**RNA-binding motif protein, X chromosome (rbmx) in Danio rerio**

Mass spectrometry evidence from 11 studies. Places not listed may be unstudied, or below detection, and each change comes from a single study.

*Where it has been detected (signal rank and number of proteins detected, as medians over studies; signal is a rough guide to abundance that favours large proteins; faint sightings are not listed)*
  PAC2 cells	no. 380 of 6400 (1 study)
  retina	no. 400 of 1300 (1 study)
  larval trunk	no. 880 of 5700 (1 study)
  embryo	no. 1100 of 7700 (1 study)
  larva	no. 820 of 3700 (2 studies, 720 to 910)
  brain	no. 400 of 800 (1 study)
  liver	no. 1900 of 5200 (1 study)
  ventricle	no. 1900 of 5000 (1 study)
  atrium	no. 2100 of 5300 (1 study)
  endothelial cells	no. 1300 of 2000 (1 study)
  eye	no. 1800 of 2700 (1 study)

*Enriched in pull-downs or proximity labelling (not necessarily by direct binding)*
  AHA-labeled (4 mM, 48 h) vs unlabeled control, in BONCAT (DBCO-agarose click) pull-downs from whole zebrafish larvae: 5.5-fold (n=3)